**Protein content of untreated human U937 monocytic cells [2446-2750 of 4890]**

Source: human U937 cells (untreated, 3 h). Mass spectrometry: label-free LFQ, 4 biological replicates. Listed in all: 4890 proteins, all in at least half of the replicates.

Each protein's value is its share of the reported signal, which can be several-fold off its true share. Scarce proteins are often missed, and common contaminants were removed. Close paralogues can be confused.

Rank	Gene	Accession	Amount (ppm)	Found in
2446	TBXAS1	P24557	36	4/4
2447	SLC39A7	Q92504	36	4/4
2448	FMR1	Q06787	36	4/4
2449	ISY1	Q9ULR0	36	4/4
2450	IMPA2	O14732	36	4/4
2451	TTK	P33981	36	3/4
2452	KIF23	Q02241	36	4/4
2453	IST1	P53990	36	4/4
2454	GMPPB	Q9Y5P6	35	4/4
2455	TELO2	Q9Y4R8	35	4/4
2456	RNPS1	Q15287	35	4/4
2457	HAX1	O00165	35	4/4
2458	PI4KA	P42356	35	4/4
2459	FKBP8	Q14318	35	4/4
2460	SAP130	Q9H0E3	35	4/4
2461	ZMYND8	Q9ULU4	35	4/4
2462	PIN4	Q9Y237	35	4/4
2463	DERA	Q9Y315	35	4/4
2464	UBL4A	P11441	35	4/4
2465	CIAO2B	Q9Y3D0	35	4/4
2466	ABCB7	O75027	35	4/4
2467	ASF1B	Q9NVP2	35	4/4
2468	FRG1	Q14331	35	4/4
2469	ARHGAP35	Q9NRY4	35	4/4
2470	PTPN2	P17706	35	4/4
2471	RBX1	P62877	35	3/4
2472	UBQLN4	Q9NRR5	35	4/4
2473	LYSMD2	Q8IV50	35	4/4
2474	NUP85	Q9BW27	35	4/4
2475	QTRT2	Q9H974	35	4/4
2476	EMILIN2	Q9BXX0	35	4/4
2477	DPP9	Q86TI2	35	4/4
2478	POLR1B	Q9H9Y6	35	4/4
2479	GLRX5	Q86SX6	35	4/4
2480	TARBP1	Q13395	35	4/4
2481	CTR9	Q6PD62	35	4/4
2482	DNAJC5	Q9H3Z4	35	4/4
2483	GSK3B	P49841	35	4/4
2484	ANAPC1	Q9H1A4	35	4/4
2485	CHID1	Q9BWS9	34	4/4
2486	RNF213	Q63HN8	34	4/4
2487	RCN2	Q14257	34	4/4
2488	THYN1	Q9P016	34	4/4
2489	MOB1A	Q9H8S9	34	4/4
2490	IMPA1	P29218	34	4/4
2491	RDX	P35241	34	4/4
2492	BRD3	Q15059	34	4/4
2493	TM9SF4	Q92544	34	4/4
2494	PDLIM5	Q96HC4	34	4/4
2495	KRR1	Q13601	34	4/4
2496	INTS3	Q68E01	34	4/4
2497	LSM2	Q9Y333	34	4/4
2498	TMX4	Q9H1E5	34	4/4
2499	IRF3	Q14653	34	4/4
2500	TBCC	Q15814	34	4/4
2501	RCOR1	Q9UKL0	34	4/4
2502	LPCAT1	Q8NF37	34	4/4
2503	MAPRE2	Q15555	34	4/4
2504	SDAD1	Q9NVU7	34	4/4
2505	PGRMC2	O15173	34	4/4
2506	LNPK	Q9C0E8	34	4/4
2507	STAT2	P52630	34	3/4
2508	UBE2V2	Q15819	34	3/4
2509	SNAPIN	O95295	34	4/4
2510	NFIC	P08651	34	4/4
2511	UBR1	Q8IWV7	34	3/4
2512	EVL	Q9UI08	34	4/4
2513	MRPL48	Q96GC5	34	4/4
2514	PIR	O00625	34	4/4
2515	COMMD9	Q9P000	34	4/4
2516	SHMT1	P34896	34	4/4
2517	QKI	Q96PU8	34	4/4
2518	SLC39A11	Q8N1S5	34	4/4
2519	VIRMA	Q69YN4	34	4/4
2520	ARHGEF7	Q14155	34	4/4
2521	WASF2	Q9Y6W5	33	4/4
2522	TGFB1	P01137	33	4/4
2523	STX3	Q13277	33	4/4
2524	OBI1	Q5W0B1	33	4/4
2525	PSMB10	P40306	33	4/4
2526	PPM1F	P49593	33	4/4
2527	SMAD3	P84022	33	4/4
2528	NADK2	Q4G0N4	33	4/4
2529	ZCCHC8	Q6NZY4	33	4/4
2530	PEA15	Q15121	33	4/4
2531	NOC4L	Q9BVI4	33	4/4
2532	ILVBL	A1L0T0	33	4/4
2533	SMARCA2	P51531	33	4/4
2534	EEF1E1	O43324	33	4/4
2535	UPF2	Q9HAU5	33	4/4
2536	AK4	P27144	33	4/4
2537	RBM19	Q9Y4C8	33	4/4
2538	BMI1	P35226	33	4/4
2539	CLYBL	Q8N0X4	33	4/4
2540	ATP6V1D	Q9Y5K8	33	4/4
2541	ASF1A	Q9Y294	33	4/4
2542	AP5Z1	O43299	33	4/4
2543	DHCR7	Q9UBM7	33	4/4
2544	NIPSNAP2	O75323	33	4/4
2545	SFSWAP	Q12872	33	4/4
2546	GGA1	Q9UJY5	33	4/4
2547	NGLY1	Q96IV0	33	4/4
2548	CDC23	Q9UJX2	33	4/4
2549	PDCD6	O75340	33	4/4
2550	UBQLN2	Q9UHD9	32	4/4
2551	RNF113A	O15541	32	4/4
2552	PIP4K2A	P48426	32	4/4
2553	HELLS	Q9NRZ9	32	4/4
2554	ARMC10	Q8N2F6	32	4/4
2555	ZMAT2	Q96NC0	32	4/4
2556	GABPA	Q06546	32	4/4
2557	PLEKHF2	Q9H8W4	32	3/4
2558	HMBS	P08397	32	4/4
2559	VPS16	Q9H269	32	4/4
2560	NOL10	Q9BSC4	32	4/4
2561	SORBS3	O60504	32	4/4
2562	GCLM	P48507	32	4/4
2563	NUF2	Q9BZD4	32	4/4
2564	WDR46	O15213	32	4/4
2565	AURKA	O14965	32	4/4
2566	CHP1	Q99653	32	4/4
2567	NDUFAF4	Q9P032	32	4/4
2568	DGKZ	Q13574	32	4/4
2569	UBE2S	Q16763	32	4/4
2570	NDUFS1	P28331	32	4/4
2571	MRPL11	Q9Y3B7	32	4/4
2572	ZNG1B	Q8IUF1	32	4/4
2573	KIF20A	O95235	32	4/4
2574	MRI1	Q9BV20	32	4/4
2575	PPP4C	P60510	32	4/4
2576	CEBPA	P49715	32	4/4
2577	ABR	Q12979	32	4/4
2578	OXA1L	Q15070	32	4/4
2579	VPS25	Q9BRG1	32	4/4
2580	THOC5	Q13769	32	4/4
2581	TRAPPC8	Q9Y2L5	32	4/4
2582	NIP7	Q9Y221	32	4/4
2583	IL18	Q14116	32	4/4
2584	CCDC25	Q86WR0	32	4/4
2585	PPFIA1	Q13136	32	4/4
2586	BABAM1	Q9NWV8	32	4/4
2587	PSMG2	Q969U7	32	4/4
2588	CALCOCO2	Q13137	32	4/4
2589	DDX50	Q9BQ39	32	4/4
2590	DNAJA3	Q96EY1	32	4/4
2591	SDF2L1	Q9HCN8	32	4/4
2592	LSM12	Q3MHD2	32	4/4
2593	PREB	Q9HCU5	32	4/4
2594	RBM42	Q9BTD8	31	4/4
2595	TTC27	Q6P3X3	31	4/4
2596	PRRC1	Q96M27	31	4/4
2597	TRMT2A	Q8IZ69	31	4/4
2598	PRCC	Q92733	31	4/4
2599	REL	Q04864	31	4/4
2600	LILRA2	Q8N149	31	4/4
2601	TMED3	Q9Y3Q3	31	4/4
2602	VPS4A	Q9UN37	31	4/4
2603	TPSAB1/TPSB2	Q15661	31	4/4
2604	BRAT1	Q6PJG6	31	4/4
2605	ABRAXAS2	Q15018	31	4/4
2606	AP3S1	Q92572	31	4/4
2607	RAB5A	P20339	31	4/4
2608	FUCA2	Q9BTY2	31	4/4
2609	HOOK3	Q86VS8	31	4/4
2610	AAMP	Q13685	31	4/4
2611	PLEKHO2	Q8TD55	31	4/4
2612	MRPS6	P82932	31	4/4
2613	NCBP3	Q53F19	31	3/4
2614	MCRIP1	C9JLW8	31	3/4
2615	ITSN1	Q15811	31	4/4
2616	FIP1L1	Q6UN15	31	4/4
2617	RDH11	Q8TC12	31	4/4
2618	CDS2	O95674	31	4/4
2619	SCYL1	Q96KG9	31	4/4
2620	COX7C	P15954	31	4/4
2621	DCP1A	Q9NPI6	30	4/4
2622	GALNS	P34059	30	4/4
2623	FHOD1	Q9Y613	30	4/4
2624	WNK1	Q9H4A3	30	4/4
2625	SP3	Q02447	30	3/4
2626	PSTPIP1	O43586	30	4/4
2627	TRMT1	Q9NXH9	30	4/4
2628	SPCS1	Q9Y6A9	30	3/4
2629	UBAP2	Q5T6F2	30	4/4
2630	SNAP29	O95721	30	4/4
2631	PPME1	Q9Y570	30	4/4
2632	POTEE/POTEI	Q6S8J3	30	4/4
2633	PAXX	Q9BUH6	30	4/4
2634	PRPF38B	Q5VTL8	30	4/4
2635	TYMP	P19971	30	4/4
2636	COMMD1	Q8N668	30	4/4
2637	ISOC2	Q96AB3	30	4/4
2638	ERCC2	P18074	30	4/4
2639	CDA	P32320	30	4/4
2640	DCAF7	P61962	30	4/4
2641	MORF4L1	Q9UBU8	30	4/4
2642	CCNA2	P20248	30	4/4
2643	FN3KRP	Q9HA64	30	4/4
2644	ADGRA2	Q96PE1	30	4/4
2645	TIMMDC1	Q9NPL8	30	4/4
2646	VPS18	Q9P253	30	4/4
2647	STXBP2	Q15833	30	4/4
2648	USP19	O94966	30	4/4
2649	SPG7	Q9UQ90	30	4/4
2650	MRPS5	P82675	30	4/4
2651	ABCD1	P33897	30	4/4
2652	FADD	Q13158	30	4/4
2653	TBC1D2B	Q9UPU7	30	4/4
2654	AAGAB	Q6PD74	30	4/4
2655	SIRT2	Q8IXJ6	30	4/4
2656	CISD2	Q8N5K1	30	4/4
2657	KTI12	Q96EK9	30	4/4
2658	PEF1	Q9UBV8	30	4/4
2659	CEP43	O95684	30	4/4
2660	SAR1B	Q9Y6B6	29	4/4
2661	PAIP1	Q9H074	29	4/4
2662	CCDC43	Q96MW1	29	4/4
2663	HMMR	O75330	29	4/4
2664	EMC8	O43402	29	4/4
2665	EXOSC9	Q06265	29	4/4
2666	STX10	O60499	29	4/4
2667	INTS1	Q8N201	29	4/4
2668	WIZ	O95785	29	4/4
2669	PAPOLA	P51003	29	4/4
2670	SAAL1	Q96ER3	29	4/4
2671	PDHX	O00330	29	4/4
2672	AGTRAP	Q6RW13	29	4/4
2673	HECTD1	Q9ULT8	29	4/4
2674	CREB1	P16220	29	3/4
2675	RAB5B	P61020	29	4/4
2676	CPVL	Q9H3G5	29	4/4
2677	LIN7C	Q9NUP9	29	4/4
2678	NSD2	O96028	29	4/4
2679	STING1	Q86WV6	29	4/4
2680	GCLC	P48506	29	4/4
2681	BUD23	O43709	29	4/4
2682	ZC3HC1	Q86WB0	29	4/4
2683	HMG20A	Q9NP66	29	4/4
2684	ZCCHC17	Q9NP64	29	3/4
2685	BRK1	Q8WUW1	29	4/4
2686	TACO1	Q9BSH4	29	4/4
2687	ARHGAP30	Q7Z6I6	29	4/4
2688	RGS10	O43665	29	4/4
2689	LRRC58	Q96CX6	29	4/4
2690	HEBP1	Q9NRV9	29	3/4
2691	NSD3	Q9BZ95	29	4/4
2692	BUB1	O43683	29	4/4
2693	RNF126	Q9BV68	29	4/4
2694	NUDT1	P36639	29	3/4
2695	CRYZ	Q08257	28	4/4
2696	UFM1	P61960	28	3/4
2697	TK1	P04183	28	4/4
2698	HDHD5	Q9BXW7	28	4/4
2699	AP3M1	Q9Y2T2	28	4/4
2700	EXOSC7	Q15024	28	4/4
2701	LANCL1	O43813	28	4/4
2702	EPN1	Q9Y6I3	28	4/4
2703	CDCA2	Q69YH5	28	4/4
2704	PHPT1	Q9NRX4	28	4/4
2705	ARFIP1	P53367	28	4/4
2706	UBE2T	Q9NPD8	28	4/4
2707	KGD4	P82909	28	4/4
2708	VAC14	Q08AM6	28	4/4
2709	EXOSC5	Q9NQT4	28	4/4
2710	CD33	P20138	28	4/4
2711	AK3	Q9UIJ7	28	4/4
2712	PSMG1	O95456	28	4/4
2713	NUDT19	A8MXV4	28	4/4
2714	BAG5	Q9UL15	28	4/4
2715	BAG2	O95816	28	4/4
2716	INTS14	Q96SY0	28	4/4
2717	TONSL	Q96HA7	28	4/4
2718	MRPL53	Q96EL3	28	4/4
2719	SPAG5	Q96R06	28	4/4
2720	APBB1IP	Q7Z5R6	28	4/4
2721	FNTA	P49354	28	4/4
2722	UBE3C	Q15386	28	4/4
2723	RHOT2	Q8IXI1	28	4/4
2724	PACSIN3	Q9UKS6	28	4/4
2725	CUX1	P39880	28	4/4
2726	KNL1	Q8NG31	28	4/4
2727	SETD3	Q86TU7	28	4/4
2728	PITHD1	Q9GZP4	28	4/4
2729	ACBD6	Q9BR61	28	4/4
2730	EIF4E2	O60573	28	4/4
2731	CCNK	O75909	28	4/4
2732	GABARAP/GABARAPL1	O95166	28	4/4
2733	GPD1L	Q8N335	28	4/4
2734	SNX6	Q9UNH7	28	4/4
2735	CHD1L	Q86WJ1	28	4/4
2736	AARSD1	Q9BTE6	28	4/4
2737	SEPTIN3	Q9UH03	28	4/4
2738	PTCD1	O75127	28	4/4
2739	LSM3	P62310	28	4/4
2740	TXN2	Q99757	28	4/4
2741	RRP8	O43159	28	4/4
2742	CD36	P16671	28	4/4
2743	GOLGA4	Q13439	28	4/4
2744	SMARCD1	Q96GM5	28	4/4
2745	BST1	Q10588	27	4/4
2746	GNA13	Q14344	27	4/4
2747	ABCF3	Q9NUQ8	27	4/4
2748	BCKDHA	P12694	27	4/4
2749	LARP7	Q4G0J3	27	4/4
2750	ZCCHC3	Q9NUD5	27	4/4